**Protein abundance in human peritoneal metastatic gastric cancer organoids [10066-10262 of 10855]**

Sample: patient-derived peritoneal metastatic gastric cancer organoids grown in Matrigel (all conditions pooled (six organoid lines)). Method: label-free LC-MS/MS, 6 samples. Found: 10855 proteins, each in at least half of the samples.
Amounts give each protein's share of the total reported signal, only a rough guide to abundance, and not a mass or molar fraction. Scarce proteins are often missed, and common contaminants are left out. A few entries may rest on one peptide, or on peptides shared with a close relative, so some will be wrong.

| Gene | Accession | Abundance (ppm) | Detected in |
| --- | --- | --- | --- |
| BDP1 | A6H8Y1 | 1.7 | 5/6 |
| SEC16B | Q96JE7 | 1.7 | 4/6 |
| LRRC45 | Q96CN5 | 1.7 | 6/6 |
| TTC31 | Q49AM3 | 1.7 | 6/6 |
| MAP2K5 | Q13163 | 1.7 | 6/6 |
| GJA1 | P17302 | 1.7 | 5/6 |
| COL5A3 | P25940 | 1.7 | 4/6 |
| SMOC2 | Q9H3U7 | 1.7 | 3/6 |
| PRKD1 | Q15139 | 1.6 | 3/6 |
| SPATA33 | Q96N06 | 1.6 | 5/6 |
| RITA1 | Q96K30 | 1.6 | 5/6 |
| REV1 | Q9UBZ9 | 1.6 | 4/6 |
| PTPN18 | Q99952 | 1.6 | 5/6 |
| CAPRIN2 | Q6IMN6 | 1.6 | 5/6 |
| DSTYK | Q6XUX3 | 1.6 | 5/6 |
| SIM2 | Q14190 | 1.6 | 6/6 |
| OLFM1 | Q99784 | 1.6 | 3/6 |
| CRISPLD2 | Q9H0B8 | 1.6 | 6/6 |
| PGGHG | Q32M88 | 1.6 | 4/6 |
| CFH | P08603 | 1.6 | 4/6 |
| KIF21B | O75037 | 1.6 | 5/6 |
| TRIM44 | Q96DX7 | 1.6 | 4/6 |
| SRPX | P78539 | 1.6 | 4/6 |
| ROBO2 | Q9HCK4 | 1.6 | 4/6 |
| ACAN | P16112 | 1.6 | 4/6 |
| TSPAN7 | P41732 | 1.6 | 3/6 |
| DMTF1 | Q9Y222 | 1.6 | 6/6 |
| RMND5B | Q96G75 | 1.6 | 4/6 |
| MAP6D1 | Q9H9H5 | 1.6 | 4/6 |
| CAPN13 | Q6MZZ7 | 1.6 | 4/6 |
| PHLPP2 | Q6ZVD8 | 1.6 | 5/6 |
| RFLNB | Q8N5W9 | 1.6 | 4/6 |
| NUDT13 | Q86X67 | 1.6 | 3/6 |
| TM4SF20 | Q53R12 | 1.6 | 4/6 |
| ZNF250 | P15622 | 1.6 | 6/6 |
| MBD5 | Q9P267 | 1.6 | 3/6 |
| SPRY1 | O43609 | 1.6 | 4/6 |
| BRF2 | Q9HAW0 | 1.6 | 5/6 |
| PRDM4 | Q9UKN5 | 1.6 | 6/6 |
| PHF13 | Q86YI8 | 1.6 | 3/6 |
| KLHL8 | Q9P2G9 | 1.6 | 5/6 |
| FAM110A | Q9BQ89 | 1.6 | 3/6 |
| PARD6A | Q9NPB6 | 1.6 | 3/6 |
| TIE1 | P35590 | 1.6 | 5/6 |
| LGALS9C | Q6DKI2 | 1.6 | 4/6 |
| SWSAP1 | Q6NVH7 | 1.6 | 5/6 |
| SPAG4 | Q9NPE6 | 1.6 | 4/6 |
| G2E3 | Q7L622 | 1.6 | 4/6 |
| ZNF93 | P35789 | 1.6 | 3/6 |
| SPSB2 | Q99619 | 1.6 | 5/6 |
| SKOR1 | P84550 | 1.6 | 3/6 |
| HACD1 | B0YJ81 | 1.6 | 5/6 |
| H2BC17 | P23527 | 1.6 | 4/6 |
| UROC1 | Q96N76 | 1.6 | 5/6 |
| TMEM138 | Q9NPI0 | 1.6 | 4/6 |
| WNT11 | O96014 | 1.6 | 3/6 |
| EFEMP1 | Q12805 | 1.5 | 6/6 |
| CGREF1 | Q99674 | 1.5 | 6/6 |
| ZNF589 | Q86UQ0 | 1.5 | 4/6 |
| UGT2A3 | Q6UWM9 | 1.5 | 4/6 |
| ZNF804B | A4D1E1 | 1.5 | 4/6 |
| FBXW8 | Q8N3Y1 | 1.5 | 5/6 |
| ZNF397 | Q8NF99 | 1.5 | 5/6 |
| DMWD | Q09019 | 1.5 | 6/6 |
| LRRC58 | Q96CX6 | 1.5 | 4/6 |
| FBXO31 | Q5XUX0 | 1.5 | 4/6 |
| CCNF | P41002 | 1.5 | 3/6 |
| ZP2 | Q05996 | 1.5 | 5/6 |
| ZNF91 | Q05481 | 1.5 | 3/6 |
| PROC | P04070 | 1.5 | 5/6 |
| CFAP410 | O43822 | 1.5 | 5/6 |
| SUGCT | Q9HAC7 | 1.5 | 4/6 |
| SUSD6 | Q92537 | 1.5 | 5/6 |
| POLI | Q9UNA4 | 1.5 | 6/6 |
| SPDEF | O95238 | 1.5 | 5/6 |
| PAQR3 | Q6TCH7 | 1.5 | 5/6 |
| SGSM1 | Q2NKQ1 | 1.5 | 4/6 |
| ZNF296 | Q8WUU4 | 1.5 | 3/6 |
| SPRED1 | Q7Z699 | 1.5 | 5/6 |
| RNF11 | Q9Y3C5 | 1.5 | 5/6 |
| FMNL1 | O95466 | 1.5 | 3/6 |
| ISLR | O14498 | 1.5 | 4/6 |
| CDIP1 | Q9H305 | 1.5 | 3/6 |
| TEX14 | Q8IWB6 | 1.5 | 4/6 |
| ABCA7 | Q8IZY2 | 1.5 | 3/6 |
| DTNA | Q9Y4J8 | 1.5 | 4/6 |
| SDR42E1 | Q8WUS8 | 1.5 | 3/6 |
| FBLN5 | Q9UBX5 | 1.5 | 6/6 |
| OXLD1 | Q5BKU9 | 1.5 | 4/6 |
| AIF1L | Q9BQI0 | 1.5 | 3/6 |
| GDPD2 | Q9HCC8 | 1.5 | 5/6 |
| ZNF616 | Q08AN1 | 1.5 | 5/6 |
| NR3C1 | P04150 | 1.5 | 5/6 |
| USP50 | Q70EL3 | 1.5 | 3/6 |
| IL32 | P24001 | 1.5 | 5/6 |
| IL18R1 | Q13478 | 1.5 | 5/6 |
| PTPRU | Q92729 | 1.5 | 4/6 |
| PRKG1 | Q13976 | 1.5 | 3/6 |
| SLCO2A1 | Q92959 | 1.5 | 4/6 |
| CDKL5 | O76039 | 1.5 | 6/6 |
| ZNF77 | Q15935 | 1.5 | 4/6 |
| CD99L2 | Q8TCZ2 | 1.5 | 4/6 |
| TPGS1 | Q6ZTW0 | 1.5 | 4/6 |
| PPP1R14D | Q9NXH3 | 1.5 | 4/6 |
| PER1 | O15534 | 1.5 | 6/6 |
| OCC1 | Q8TAD7 | 1.5 | 5/6 |
| KIAA0753 | Q2KHM9 | 1.5 | 6/6 |
| FAM219B | Q5XKK7 | 1.5 | 6/6 |
| DYRK1B | Q9Y463 | 1.5 | 4/6 |
| GABPB2 | Q8TAK5 | 1.5 | 6/6 |
| ACSS3 | Q9H6R3 | 1.4 | 5/6 |
| IL31RA | Q8NI17 | 1.4 | 6/6 |
| GUCY1A1 | Q02108 | 1.4 | 4/6 |
| ZNF385A | Q96PM9 | 1.4 | 4/6 |
| SEMA4F | O95754 | 1.4 | 5/6 |
| TTC7B | Q86TV6 | 1.4 | 5/6 |
| DIPK2B | Q9H7Y0 | 1.4 | 3/6 |
| PITPNM2 | Q9BZ72 | 1.4 | 5/6 |
| SETD5 | Q9C0A6 | 1.4 | 5/6 |
| FRMPD4 | Q14CM0 | 1.4 | 4/6 |
| CCSER2 | Q9H7U1 | 1.4 | 5/6 |
| KIFC3 | Q9BVG8 | 1.4 | 5/6 |
| CEP128 | Q6ZU80 | 1.4 | 5/6 |
| FZD1 | Q9UP38 | 1.4 | 5/6 |
| RFX2 | P48378 | 1.4 | 4/6 |
| DUSP6 | Q16828 | 1.4 | 5/6 |
| NEMP2 | A6NFY4 | 1.4 | 5/6 |
| STYK1 | Q6J9G0 | 1.4 | 4/6 |
| TAF1A | Q15573 | 1.4 | 4/6 |
| PCDHGA10 | Q9Y5H3 | 1.4 | 4/6 |
| IFI27L2 | Q9H2X8 | 1.4 | 5/6 |
| CREBZF | Q9NS37 | 1.4 | 4/6 |
| ETAA1 | Q9NY74 | 1.4 | 5/6 |
| SPINK1 | P00995 | 1.4 | 3/6 |
| MOCS1 | Q9NZB8 | 1.4 | 3/6 |
| CCDC110 | Q8TBZ0 | 1.4 | 6/6 |
| ZNF276 | Q8N554 | 1.4 | 6/6 |
| ZBTB5 | O15062 | 1.4 | 5/6 |
| TCTN2 | Q96GX1 | 1.4 | 4/6 |
| PHF11 | Q9UIL8 | 1.4 | 5/6 |
| SRPX2 | O60687 | 1.4 | 3/6 |
| ZNF445 | P59923 | 1.4 | 5/6 |
| PLA2G7 | Q13093 | 1.4 | 4/6 |
| HLA-DPA1 | P20036 | 1.4 | 3/6 |
| CTDSP2 | O14595 | 1.4 | 4/6 |
| TMEM131L | A2VDJ0 | 1.4 | 4/6 |
| ENOX2 | Q16206 | 1.4 | 6/6 |
| SMIM15 | Q7Z3B0 | 1.4 | 4/6 |
| ABCC11 | Q96J66 | 1.4 | 4/6 |
| SPATA18 | Q8TC71 | 1.4 | 3/6 |
| EFNA2 | O43921 | 1.4 | 3/6 |
| SGCE | O43556 | 1.4 | 4/6 |
| CHRM3 | P20309 | 1.4 | 3/6 |
| CSF3R | Q99062 | 1.4 | 3/6 |
| CACNA1S | Q13698 | 1.3 | 3/6 |
| SMIM13 | P0DJ93 | 1.3 | 4/6 |
| CDC42EP5 | Q6NZY7 | 1.3 | 4/6 |
| CCDC169 | A6NNP5 | 1.3 | 5/6 |
| HROB | Q8N3J3 | 1.3 | 4/6 |
| KLRG2 | A4D1S0 | 1.3 | 4/6 |
| CDH13 | P55290 | 1.3 | 5/6 |
| BCHE | P06276 | 1.3 | 4/6 |
| MPDZ | O75970 | 1.3 | 5/6 |
| ZNF724 | A8MTY0 | 1.3 | 3/6 |
| USP45 | Q70EL2 | 1.3 | 4/6 |
| MXD1 | Q05195 | 1.3 | 5/6 |
| ESYT3 | A0FGR9 | 1.3 | 3/6 |
| PLA2G3 | Q9NZ20 | 1.3 | 3/6 |
| DENND1B | Q6P3S1 | 1.3 | 6/6 |
| SPRING1 | Q9H741 | 1.3 | 6/6 |
| C11orf71 | Q6IPW1 | 1.3 | 4/6 |
| GTF2H2 | Q13888 | 1.3 | 5/6 |
| DPEP1 | P16444 | 1.3 | 4/6 |
| SMIM22 | K7EJ46 | 1.3 | 5/6 |
| MOGAT3 | Q86VF5 | 1.3 | 3/6 |
| CREB3L3 | Q68CJ9 | 1.3 | 5/6 |
| SLC4A10 | Q6U841 | 1.3 | 4/6 |
| FEM1C | Q96JP0 | 1.3 | 6/6 |
| CLDN12 | P56749 | 1.3 | 3/6 |
| ZFP1 | Q6P2D0 | 1.3 | 4/6 |
| FOXC1 | Q12948 | 1.3 | 4/6 |
| FANCC | Q00597 | 1.3 | 4/6 |
| BMP2 | P12643 | 1.3 | 4/6 |
| CHAD | O15335 | 1.3 | 5/6 |
| RNF43 | Q68DV7 | 1.3 | 4/6 |
| CEBPA | P49715 | 1.3 | 3/6 |
| NEK2 | P51955 | 1.3 | 5/6 |
| CARD8 | Q9Y2G2 | 1.3 | 5/6 |
| SMIM7 | Q9BQ49 | 1.3 | 5/6 |
| NOBOX | O60393 | 1.3 | 3/6 |
| ZSCAN12 | O43309 | 1.3 | 5/6 |
| HLA-G | P17693 | 1.3 | 3/6 |
| CCDC14 | Q49A88 | 1.3 | 5/6 |
| ZBTB20 | Q9HC78 | 1.3 | 4/6 |
| ZBTB3 | Q9H5J0 | 1.3 | 4/6 |
| FAM110C | Q1W6H9 | 1.3 | 4/6 |
| NOXA1 | Q86UR1 | 1.3 | 3/6 |